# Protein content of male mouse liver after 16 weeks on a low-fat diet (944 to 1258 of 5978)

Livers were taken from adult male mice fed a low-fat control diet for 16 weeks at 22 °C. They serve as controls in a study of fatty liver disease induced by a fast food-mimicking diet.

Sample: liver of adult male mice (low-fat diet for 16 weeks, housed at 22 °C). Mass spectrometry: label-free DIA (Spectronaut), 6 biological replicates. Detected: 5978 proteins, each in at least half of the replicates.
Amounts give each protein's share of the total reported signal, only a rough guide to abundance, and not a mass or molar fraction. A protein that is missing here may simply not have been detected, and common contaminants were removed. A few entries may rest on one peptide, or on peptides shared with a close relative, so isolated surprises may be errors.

• Tagln3: 120 ppm
• Tcp1: 120 ppm
• Ndufab1: 120 ppm
• Etfbkmt: 120 ppm
• Ampd3: 120 ppm
• H1-5: 120 ppm
• Tspo: 120 ppm
• Cyp4v2: 120 ppm
• Psmb5: 120 ppm
• Pgam1: 120 ppm
• Acad10: 120 ppm
• Hsd3b7: 110 ppm
• Oplah: 110 ppm
• Arl8a: 110 ppm
• Adhfe1: 110 ppm
• Gne: 110 ppm
• Gcsh: 110 ppm
• Mal2: 110 ppm
• Arcn1: 110 ppm
• Cap1: 110 ppm
• Ap4e1: 110 ppm, detected in 5 of 6
• Cnpy2: 110 ppm
• Ddi2: 110 ppm
• Hibadh: 110 ppm
• Psmc3: 110 ppm
• Lta4h: 110 ppm
• Ehd3: 110 ppm
• Myl12b: 110 ppm
• Serpina1e: 110 ppm
• Iars1: 110 ppm
• Srsf7: 110 ppm
• Adrm1: 110 ppm
• Derl1: 110 ppm
• G6pc1: 110 ppm
• Sdhc: 110 ppm
• Sptan1: 110 ppm
• Mocs3: 110 ppm
• Bzw1: 110 ppm
• Lima1: 110 ppm
• Ctsb: 110 ppm
• Kalrn: 110 ppm
• Cmpk1: 110 ppm
• Vars1: 110 ppm
• Coro1c: 110 ppm
• Gls2: 110 ppm
• Cfl2: 110 ppm
• Prdx2: 110 ppm
• Dnajc3: 110 ppm
• Galk1: 110 ppm
• Flnb: 110 ppm
• Nampt: 110 ppm
• Homer3: 110 ppm, detected in 5 of 6
• Sacm1l: 110 ppm
• Cct7: 110 ppm
• Ctnna1: 110 ppm
• Rars1: 100 ppm
• Slc38a4: 100 ppm
• Sumo3: 100 ppm
• Cox7a2: 100 ppm
• Psmd11: 100 ppm
• Pycr3: 100 ppm
• Hnrnpl: 100 ppm
• Sfxn3: 100 ppm
• Anxa2: 100 ppm
• Psmb1: 100 ppm
• Gsr: 100 ppm
• Cdv3: 100 ppm
• Acsm5: 100 ppm
• Acot1: 100 ppm
• Psmd1: 100 ppm
• Vps29: 100 ppm
• Anp32b: 100 ppm
• Slc38a3: 100 ppm
• Eif3i: 100 ppm
• Arhgdia: 100 ppm
• Hars1: 100 ppm
• Hykk: 100 ppm
• Mavs: 100 ppm
• Rbbp9: 100 ppm
• Mecr: 100 ppm
• Q8WUR0 (Protein C19orf12 homolog): 100 ppm
• Sec22b: 100 ppm
• Eif4e: 100 ppm
• Gdi2: 100 ppm
• Cand1: 100 ppm
• Capzb: 100 ppm
• Ddb1: 100 ppm
• Tln1: 100 ppm
• Shpk: 100 ppm
• Prodh2: 100 ppm
• Atp2a3: 100 ppm
• Rab10: 100 ppm
• Aspg: 100 ppm
• Gjb1: 100 ppm
• Ttc39c: 100 ppm
• Ap2a2: 100 ppm
• Septin5: 100 ppm
• Entpd5: 100 ppm
• Hsd17b11: 99 ppm
• Skp1: 99 ppm
• Kng1: 99 ppm
• Psmd7: 99 ppm
• Paics: 99 ppm
• Serpina1b: 99 ppm
• Ptgr3: 98 ppm
• Gm4952: 98 ppm
• Macrod1: 98 ppm
• Crip2: 98 ppm
• Mogs: 98 ppm
• Lipa: 97 ppm
• Nipsnap3b: 97 ppm
• Lactb: 97 ppm
• Arpc5: 97 ppm
• Acad9: 97 ppm
• Asah1: 97 ppm
• Cyp8b1: 97 ppm
• Serpina3k: 97 ppm
• Ak4: 97 ppm
• Arpc1a: 97 ppm
• Slc25a30: 97 ppm
• Copz1: 97 ppm
• Ndufb6: 96 ppm
• Snrnp200: 96 ppm
• Col6a1: 96 ppm
• Capza2: 96 ppm
• Creg1: 95 ppm
• Phyh: 95 ppm
• Gcat: 95 ppm
• Srm: 95 ppm
• Sfpq: 95 ppm
• Pon3: 95 ppm
• Gmppb: 95 ppm
• Bcap31: 95 ppm
• Cpq: 95 ppm
• Tubb5: 95 ppm
• Lrp1: 95 ppm
• Letm1: 95 ppm
• Fkbp1a: 94 ppm
• Cuta: 94 ppm
• Mtx1: 94 ppm
• Ngp: 93 ppm
• Srp54: 93 ppm
• Eif3d: 93 ppm
• Psmd2: 93 ppm
• Arfgap2: 93 ppm
• Clpp: 93 ppm
• Apoa2: 92 ppm
• Psmb4: 92 ppm
• Ap2a1: 92 ppm
• Etnppl: 92 ppm
• Urad: 92 ppm
• Hacd3: 92 ppm
• Khsrp: 92 ppm
• Kif3b: 91 ppm, detected in 5 of 6
• Copg1: 91 ppm
• Ryr1: 91 ppm
• Irgm1: 91 ppm
• Pex11a: 91 ppm
• Purb: 91 ppm
• Aqp9: 91 ppm
• Gsta4: 90 ppm
• Ccs: 90 ppm
• Prrc1: 90 ppm
• Tmem109: 90 ppm
• Rtcb: 90 ppm
• Dnajb11: 90 ppm
• Tpp2: 90 ppm
• Psmd4: 90 ppm
• Tmem19: 90 ppm
• Pkp3: 90 ppm, detected in 5 of 6
• Apoh: 90 ppm
• Arl6ip1: 89 ppm
• Cisd3: 89 ppm
• Ranbp1: 89 ppm
• Lgals9: 89 ppm
• Faah: 89 ppm
• Slirp: 89 ppm
• Hsd17b12: 89 ppm
• Apaf1: 89 ppm
• Ahsg: 89 ppm
• Cisd1: 88 ppm
• Serpinb6: 88 ppm
• Gldc: 88 ppm
• Eif2s3y: 88 ppm
• Ppp2r1b: 88 ppm
• Lmtk2: 88 ppm
• F2: 88 ppm
• Papss2: 88 ppm
• Atp6v1b2: 87 ppm
• Abce1: 87 ppm
• Hnrnpa0: 87 ppm
• Uso1: 87 ppm
• Dnaja3: 87 ppm
• Vat1: 87 ppm
• Copg2: 87 ppm
• Psmd3: 87 ppm
• Ap1b1: 87 ppm
• Sdhd: 87 ppm
• Copb1: 87 ppm
• Sec13: 87 ppm
• Eif1ax: 86 ppm
• Aqr: 86 ppm
• Rab5a: 86 ppm
• Plec: 86 ppm
• Naa16: 86 ppm
• Gphn: 85 ppm
• Tdo2: 85 ppm
• Nfs1: 85 ppm
• Akr1b1: 85 ppm
• Cyp2b10: 85 ppm
• Glrx3: 84 ppm
• Btf3l4: 84 ppm
• Arpc1b: 84 ppm
• Fam136a: 84 ppm
• Coq9: 84 ppm
• Ces2e: 84 ppm
• Acaca: 84 ppm
• Hnmt: 84 ppm
• Mtap: 84 ppm
• Aprt: 84 ppm
• Anpep: 84 ppm
• Psmc1: 84 ppm
• Sfxn2: 84 ppm
• Slc25a42: 84 ppm
• Lnpep: 84 ppm
• Cyp2c38: 83 ppm
• Ferry3: 83 ppm
• Srp68: 83 ppm
• Ctsl: 83 ppm
• Txnl1: 83 ppm
• Hras: 82 ppm
• Lpcat3: 82 ppm
• Rps29: 82 ppm
• Gpx4: 82 ppm
• Ddx1: 82 ppm
• Rab5c: 82 ppm
• Rab21: 82 ppm
• Col6a2: 82 ppm
• Fggy: 82 ppm
• Rbp4: 82 ppm
• Magt1: 82 ppm
• Rab2a: 82 ppm
• Ifi30: 81 ppm
• Gnai1: 81 ppm
• Ces1e: 81 ppm
• Sigmar1: 81 ppm
• Asgr2: 81 ppm
• Ctnnb1: 81 ppm
• Adi1: 81 ppm
• Uggt1: 81 ppm
• P06330 (Ig heavy chain V region AC38 205.12): 81 ppm
• Hk1: 80 ppm
• Rab6a: 80 ppm
• Arf5: 80 ppm
• Cept1: 80 ppm
• Sqor: 80 ppm
• Tmed4: 80 ppm
• Mgll: 79 ppm
• Tpm1: 79 ppm
• Cpne3: 79 ppm
• Naxe: 79 ppm
• Npc2: 79 ppm
• Eif4g1: 79 ppm
• Hnrnpab: 79 ppm
• Vdac3: 79 ppm
• Srsf1: 79 ppm
• Apoo: 79 ppm
• Prep: 79 ppm
• Apoa4: 79 ppm
• Nono: 79 ppm
• Eif4a2: 79 ppm
• Eif3l: 79 ppm
• Gars1: 79 ppm
• Iyd: 78 ppm
• Adra1b: 78 ppm
• Vapb: 78 ppm
• Ighg2b: 78 ppm
• Denr: 78 ppm
• Timm13: 78 ppm
• Dpp3: 78 ppm
• Nutf2: 78 ppm
• Mbl1: 78 ppm
• Ppp2r1a: 77 ppm
• Fkbp4: 77 ppm
• Apmap: 77 ppm
• Tpt1: 77 ppm
• Nomo1: 77 ppm
• Cd36: 77 ppm
• Atp5if1: 77 ppm
• Aimp1: 77 ppm
• Erp29: 77 ppm
• S100a11: 77 ppm
• Lamb2: 77 ppm
• Acsf3: 77 ppm
• Slc16a1: 77 ppm
• Chchd3: 77 ppm
• Cdc42: 76 ppm
• Pmpca: 76 ppm
• Rer1: 76 ppm
• Gpt2: 76 ppm
• Sec11a: 76 ppm
• Kars1: 76 ppm
• Tmem33: 76 ppm
• Tmed10: 76 ppm
• Slc25a21: 76 ppm
• Coro1b: 76 ppm
• Iars2: 76 ppm
• Erap1: 75 ppm
• Gda: 75 ppm
• Mtpn: 75 ppm
• Slco1a1: 75 ppm
• Sult1e1: 75 ppm
• Septin9: 75 ppm
• Ndufb7: 75 ppm
• Pmpcb: 75 ppm